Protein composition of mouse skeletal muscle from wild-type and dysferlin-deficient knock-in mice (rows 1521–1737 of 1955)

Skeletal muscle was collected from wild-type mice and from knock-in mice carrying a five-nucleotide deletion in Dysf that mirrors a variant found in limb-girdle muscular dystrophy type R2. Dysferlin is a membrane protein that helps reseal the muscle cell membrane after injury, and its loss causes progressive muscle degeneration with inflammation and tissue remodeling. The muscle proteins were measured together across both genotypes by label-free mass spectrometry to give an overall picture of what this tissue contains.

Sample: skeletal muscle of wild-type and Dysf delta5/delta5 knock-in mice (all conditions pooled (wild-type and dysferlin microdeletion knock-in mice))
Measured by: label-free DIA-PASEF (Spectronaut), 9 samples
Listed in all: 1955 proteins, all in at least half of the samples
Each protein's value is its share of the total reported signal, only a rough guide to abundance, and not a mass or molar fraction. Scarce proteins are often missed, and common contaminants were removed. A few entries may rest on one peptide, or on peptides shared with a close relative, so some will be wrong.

Micos10 (MICOS complex subunit Mic10): 17 ppm; Efr3a (Protein EFR3 homolog A): 17 ppm; Gmppb (Mannose-1-phosphate guanylyltransferase catalytic subunit beta): 17 ppm; Ethe1 (Persulfide dioxygenase ETHE1, mitochondrial): 17 ppm; Ndufv3 (NADH dehydrogenase [ubiquinone] flavoprotein 3, mitochondrial): 17 ppm; Hccs (Holocytochrome c-type synthase): 17 ppm; Dnajc5 (DnaJ homolog subfamily C member 5): 17 ppm; Mrps5 (Small ribosomal subunit protein uS5m): 17 ppm; Ei24 (Etoposide-induced protein 2.4): 17 ppm; Gba1 (Lysosomal acid glucosylceramidase): 17 ppm.
Usp47 (Ubiquitin carboxyl-terminal hydrolase 47): 16 ppm; Mrps35 (Small ribosomal subunit protein mS35): 16 ppm; Pcyt1a (Choline-phosphate cytidylyltransferase A): 16 ppm; Vac14 (Protein VAC14 homolog): 16 ppm; Cfb (Complement factor B): 16 ppm; Emc7 (Endoplasmic reticulum membrane protein complex subunit 7): 16 ppm; Rab12 (Ras-related protein Rab-12): 16 ppm; Psmc4 (26S proteasome regulatory subunit 6B): 16 ppm; Gstm5 (Glutathione S-transferase Mu 5): 16 ppm; Ssbp1 (Single-stranded DNA-binding protein, mitochondrial): 16 ppm.
Mrpl38 (Large ribosomal subunit protein mL38): 16 ppm; Nae1 (NEDD8-activating enzyme E1 regulatory subunit): 16 ppm; Cnih4 (Protein cornichon homolog 4): 16 ppm; G3bp1 (Ras GTPase-activating protein-binding protein 1): 16 ppm; Ogt (UDP-N-acetylglucosamine--peptide N-acetylglucosaminyltransferase 110 kDa subunit): 16 ppm; Farsa (Phenylalanine--tRNA ligase alpha subunit): 16 ppm; Osbp (Oxysterol-binding protein 1): 16 ppm; Rheb (GTP-binding protein Rheb): 16 ppm; Set (Protein SET): 16 ppm; Atl3 (Atlastin-3): 16 ppm.
Rabggta (Geranylgeranyl transferase type-2 subunit alpha): 16 ppm; Cpq (Carboxypeptidase Q): 16 ppm; Dnajc11 (DnaJ homolog subfamily C member 11): 16 ppm; Tm9sf3 (Transmembrane 9 superfamily member 3): 16 ppm; Faf2 (FAS-associated factor 2): 16 ppm; Serpine2 (Glia-derived nexin): 16 ppm; Rap1gds1 (Rap1 GTPase-GDP dissociation stimulator 1): 16 ppm; Acsf2 (Medium-chain acyl-CoA ligase ACSF2, mitochondrial): 16 ppm; Serpinf2 (Alpha-2-antiplasmin): 16 ppm; Arl1 (ADP-ribosylation factor-like protein 1): 16 ppm.
Gnao1 (Guanine nucleotide-binding protein G(o) subunit alpha): 16 ppm; Lancl2 (LanC-like protein 2): 16 ppm; Ubr4 (E3 ubiquitin-protein ligase UBR4): 16 ppm; Nup155 (Nuclear pore complex protein Nup155): 16 ppm; Cutc (Copper homeostasis protein cutC homolog): 16 ppm; Prxl2b (Prostamide/prostaglandin F synthase): 16 ppm; Entpd2 (Ectonucleoside triphosphate diphosphohydrolase 2): 16 ppm; Txnrd2 (Thioredoxin reductase 2, mitochondrial): 15 ppm; Fetub (Fetuin-B): 15 ppm; Prpf8 (Pre-mRNA-processing-splicing factor 8): 15 ppm.
Dctn2 (Dynactin subunit 2): 15 ppm; Afm (Afamin): 15 ppm; Srsf1 (Serine/arginine-rich splicing factor 1): 15 ppm; Mavs (Mitochondrial antiviral-signaling protein): 15 ppm; Wls (Protein wntless homolog): 15 ppm; Dnaja3 (DnaJ homolog subfamily A member 3, mitochondrial): 15 ppm; Cdc42 (Cell division control protein 42 homolog): 15 ppm; Ywhab (14-3-3 protein beta/alpha): 15 ppm; Dusp3 (Dual specificity protein phosphatase 3): 15 ppm; Xpo7 (Exportin-7): 15 ppm.
Armt1 (Damage-control phosphatase ARMT1): 15 ppm; Sub1 (Activated RNA polymerase II transcriptional coactivator p15): 15 ppm; Ahcyl2 (Putative adenosylhomocysteinase 3): 15 ppm; Ktn1 (Kinectin): 15 ppm; Oxsm (3-oxoacyl-[acyl-carrier-protein] synthase, mitochondrial): 15 ppm; Ca1 (Carbonic anhydrase 1): 15 ppm; Sec61b (Protein transport protein Sec61 subunit beta): 15 ppm; Aldh5a1 (Succinate-semialdehyde dehydrogenase, mitochondrial): 15 ppm; Klhl31 (Kelch-like protein 31): 15 ppm; Kyat1 (Kynurenine--oxoglutarate transaminase 1): 15 ppm.
Zyx (Zyxin): 15 ppm; Cul2 (Cullin-2): 15 ppm; Ndufaf1 (Complex I intermediate-associated protein 30, mitochondrial): 15 ppm; Mpp1 (55 kDa erythrocyte membrane protein): 15 ppm; Sorbs1 (Sorbin and SH3 domain-containing protein 1): 15 ppm; S100a10 (Protein S100-A10): 15 ppm; Ctsl (Procathepsin L): 15 ppm; Hars1 (Histidine--tRNA ligase, cytoplasmic): 15 ppm; Amy1 (Alpha-amylase 1): 15 ppm; Sms (Spermine synthase): 15 ppm.
Coa7 (Cytochrome c oxidase assembly factor 7): 14 ppm; Txndc17 (Thioredoxin domain-containing protein 17): 14 ppm; Ppp5c (Serine/threonine-protein phosphatase 5): 14 ppm; Cpne1 (Copine-1): 14 ppm; Psmd9 (26S proteasome non-ATPase regulatory subunit 9): 14 ppm; Rbm8a (RNA-binding protein 8A): 14 ppm; Serpinf1 (Pigment epithelium-derived factor): 14 ppm; Aimp1 (Aminoacyl tRNA synthase complex-interacting multifunctional protein 1): 14 ppm; Podxl (Podocalyxin): 14 ppm; Gsk3a (Glycogen synthase kinase-3 alpha): 14 ppm.
Msi2 (RNA-binding protein Musashi homolog 2): 14 ppm; Tpr (Nucleoprotein TPR): 14 ppm; Tbrg4 (FAST kinase domain-containing protein 4): 14 ppm; Cops6 (COP9 signalosome complex subunit 6): 14 ppm; Tmed5 (Transmembrane emp24 domain-containing protein 5): 14 ppm; Tacc2 (Transforming acidic coiled-coil-containing protein 2): 14 ppm; Actr1b (Beta-centractin): 14 ppm; Aup1 (Lipid droplet-regulating VLDL assembly factor AUP1): 14 ppm; Cops3 (COP9 signalosome complex subunit 3): 14 ppm; Tmx3 (Protein disulfide-isomerase TMX3): 14 ppm.
Hnrnpa1 (Heterogeneous nuclear ribonucleoprotein A1): 14 ppm; Abhd12 (Lysophosphatidylserine lipase ABHD12): 14 ppm; Snrnp70 (U1 small nuclear ribonucleoprotein 70 kDa): 14 ppm; Clptm1 (Putative lipid scramblase CLPTM1): 14 ppm; Tmco1 (Calcium load-activated calcium channel): 14 ppm; Slc25a42 (Mitochondrial coenzyme A transporter SLC25A42): 14 ppm; Mrpl39 (Large ribosomal subunit protein mL39): 13 ppm; Sord (Sorbitol dehydrogenase): 13 ppm; Tmbim6 (Bax inhibitor 1): 13 ppm; Shmt1 (Serine hydroxymethyltransferase, cytosolic): 13 ppm.
Scfd1 (Sec1 family domain-containing protein 1): 13 ppm; Qars1 (Glutamine--tRNA ligase): 13 ppm; Sts (Steryl-sulfatase): 13 ppm; Ociad1 (OCIA domain-containing protein 1): 13 ppm; Ctps1 (CTP synthase 1): 13 ppm; Snap23 (Synaptosomal-associated protein 23): 13 ppm; Vps29 (Vacuolar protein sorting-associated protein 29): 13 ppm; Uap1l1 (UDP-N-acetylhexosamine pyrophosphorylase-like protein 1): 13 ppm; Rsu1 (Ras suppressor protein 1): 13 ppm; Mapk14 (Mitogen-activated protein kinase 14): 13 ppm.
Flot2 (Flotillin-2): 13 ppm; Copg2 (Coatomer subunit gamma-2): 13 ppm; Manf (Mesencephalic astrocyte-derived neurotrophic factor): 13 ppm; Yme1l1 (ATP-dependent zinc metalloprotease YME1L1): 13 ppm; Limch1 (LIM and calponin homology domains-containing protein 1): 13 ppm; P01631 (Ig kappa chain V-II region 26-10): 13 ppm; Gps1 (COP9 signalosome complex subunit 1): 13 ppm; Pck1 (Phosphoenolpyruvate carboxykinase, cytosolic [GTP]): 13 ppm; Xirp2 (Xin actin-binding repeat-containing protein 2): 13 ppm; Cfh (Complement factor H): 13 ppm.
Mapre1 (Microtubule-associated protein RP/EB family member 1): 13 ppm; Pdap1 (28 kDa heat- and acid-stable phosphoprotein): 13 ppm; Gns (N-acetylglucosamine-6-sulfatase): 13 ppm; Mal2 (Protein MAL2): 12 ppm; Myoc (Myocilin): 12 ppm; Lrp1 (Prolow-density lipoprotein receptor-related protein 1): 12 ppm; Safb (Scaffold attachment factor B1): 12 ppm; Spcs2 (Signal peptidase complex subunit 2): 12 ppm; Lama5 (Laminin subunit alpha-5): 12 ppm; Hsdl2 (Hydroxysteroid dehydrogenase-like protein 2): 12 ppm.
Atp6v0c (V-type proton ATPase 16 kDa proteolipid subunit c): 12 ppm; Sdf4 (45 kDa calcium-binding protein): 12 ppm; Clic1 (Chloride intracellular channel protein 1): 12 ppm; Spryd7 (SPRY domain-containing protein 7): 12 ppm; Prune1 (Exopolyphosphatase PRUNE1): 12 ppm; Mat2b (Methionine adenosyltransferase 2 subunit beta): 12 ppm; Steap3 (Metalloreductase STEAP3): 12 ppm; Ilf3 (Interleukin enhancer-binding factor 3): 12 ppm; Bpnt1 (3'(2'),5'-bisphosphate nucleotidase 1): 12 ppm; Glrx (Glutaredoxin-1): 12 ppm.
Eea1 (Early endosome antigen 1): 12 ppm; Abcd3 (ATP-binding cassette sub-family D member 3): 12 ppm; Abcg2 (Broad substrate specificity ATP-binding cassette transporter ABCG2): 12 ppm; Ighg1 (Ig gamma-1 chain C region secreted form): 12 ppm; Arpc1a (Actin-related protein 2/3 complex subunit 1A): 12 ppm; Fkbp5 (Peptidyl-prolyl cis-trans isomerase FKBP5): 12 ppm; Nptn (Neuroplastin): 12 ppm; Gde1 (Glycerophosphodiester phosphodiesterase 1): 12 ppm; Col5a2 (Collagen alpha-2(V) chain): 12 ppm; Selenot (Thioredoxin reductase-like selenoprotein T): 12 ppm.
Pi4k2a (Phosphatidylinositol 4-kinase type 2-alpha): 12 ppm; Impdh2 (Inosine-5'-monophosphate dehydrogenase 2): 12 ppm; Irgm1 (Immunity-related GTPase family M protein 1): 12 ppm; Sf3b2 (Splicing factor 3B subunit 2): 12 ppm; Rps21 (Small ribosomal subunit protein eS21): 12 ppm; Fhod1 (FH1/FH2 domain-containing protein 1): 12 ppm; Skic8 (Superkiller complex protein 8): 12 ppm; Sqstm1 (Sequestosome-1): 12 ppm; Eif5 (Eukaryotic translation initiation factor 5): 12 ppm; FAM120A (Constitutive coactivator of PPAR-gamma-like protein 1): 12 ppm.
Tinagl1 (Tubulointerstitial nephritis antigen-like): 12 ppm; Col3a1 (Collagen alpha-1(III) chain): 12 ppm; Apex1 (DNA repair nuclease/redox regulator APEX1): 12 ppm; Psme2 (Proteasome activator complex subunit 2): 12 ppm; Myadm (Myeloid-associated differentiation marker): 12 ppm; Mrpl9 (Large ribosomal subunit protein bL9m): 12 ppm; Ddx19a (ATP-dependent RNA helicase DDX19A): 12 ppm; Sec62 (Translocation protein SEC62): 12 ppm; Ctsc (Dipeptidyl peptidase 1): 11 ppm; Fis1 (Mitochondrial fission 1 protein): 11 ppm.
Rock1 (Rho-associated protein kinase 1): 11 ppm; Asl (Argininosuccinate lyase): 11 ppm; Enpp4 (Bis(5'-adenosyl)-triphosphatase enpp4): 11 ppm; Lims1 (LIM and senescent cell antigen-like-containing domain protein 1): 11 ppm; Copg1 (Coatomer subunit gamma-1): 11 ppm; Inhca (Inhibitor of carbonic anhydrase): 11 ppm; Mapt (Microtubule-associated protein tau): 11 ppm; Sec63 (Translocation protein SEC63 homolog): 11 ppm; Lipe (Hormone-sensitive lipase): 11 ppm; Ube4a (Ubiquitin conjugation factor E4 A): 11 ppm.
Tomm40l (Mitochondrial import receptor subunit TOM40B): 11 ppm; Abraxas2 (BRISC complex subunit Abraxas 2): 11 ppm; Nup93 (Nuclear pore complex protein Nup93): 11 ppm; Appl1 (DCC-interacting protein 13-alpha): 11 ppm; Atp2a3 (Sarcoplasmic/endoplasmic reticulum calcium ATPase 3): 11 ppm; Myg1 (MYG1 exonuclease): 11 ppm; Psmd8 (26S proteasome non-ATPase regulatory subunit 8): 11 ppm; Rrbp1 (Ribosome-binding protein 1): 11 ppm; Ufc1 (Ubiquitin-fold modifier-conjugating enzyme 1): 11 ppm; Pafah1b2 (Platelet-activating factor acetylhydrolase IB subunit alpha2): 11 ppm.
Sirt5 (NAD-dependent protein deacylase sirtuin-5, mitochondrial): 11 ppm; Bub3 (Mitotic checkpoint protein BUB3): 11 ppm; Clpb (Mitochondrial disaggregase): 11 ppm; Mrps22 (Small ribosomal subunit protein mS22): 11 ppm; Myoz2 (Myozenin-2): 11 ppm; Ptgr2 (Prostaglandin reductase 2): 11 ppm; Ppox (Protoporphyrinogen oxidase): 11 ppm; Slc44a2 (Choline transporter-like protein 2): 11 ppm; Xpo1 (Exportin-1): 11 ppm; Mipep (Mitochondrial intermediate peptidase): 11 ppm.
Ak2 (Adenylate kinase 2, mitochondrial): 11 ppm; Psmd6 (26S proteasome non-ATPase regulatory subunit 6): 11 ppm; Tor1b (Torsin-1B): 11 ppm; Flot1 (Flotillin-1): 11 ppm; Pigs (GPI-anchor transamidase component PIGS): 11 ppm; Hdhd2 (Haloacid dehalogenase-like hydrolase domain-containing protein 2): 11 ppm; Acad11 (Acyl-CoA dehydrogenase family member 11): 10 ppm.